# TG 20:2_40:10

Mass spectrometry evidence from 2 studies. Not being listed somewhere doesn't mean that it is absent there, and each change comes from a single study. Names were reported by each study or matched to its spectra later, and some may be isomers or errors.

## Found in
- liver (Mus musculus)  1 study
- liver tumor (Mus musculus)  1 study

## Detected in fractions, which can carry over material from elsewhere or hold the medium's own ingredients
- SH-SY5Y cells, endolysosomes (Homo sapiens)  1 study